**dihydrofolate reductase (dhfr) in Danio rerio**

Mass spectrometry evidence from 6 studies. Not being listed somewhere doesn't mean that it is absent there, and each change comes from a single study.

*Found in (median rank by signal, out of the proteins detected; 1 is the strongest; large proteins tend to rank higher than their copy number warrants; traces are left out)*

  PAC2 cells — rank 1100 of 6400 (1 study)
  endothelial cells — rank 1100 of 2000 (1 study)
  larval trunk — rank 2800 of 5700 (1 study)
  larva — rank 3100 of 6000 (1 study)
  liver — rank 3300 of 5200 (1 study)
  sperm — rank 3200 of 4700 (1 study)

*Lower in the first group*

  day 14 (stationary phase) vs day 8 (exponential phase), in zebrafish PAC2 embryonic cell line cultured cells: 1.7× (n=4)
  day 28 (late stationary phase) vs day 4 (early exponential phase), in zebrafish PAC2 embryonic cell line cultured cells: 2.7× (n=3)
  day 18 (early stationary phase) vs day 7 (mid-exponential phase), in zebrafish PAC2 embryonic cell line cultured cells: 2.4× (n=3)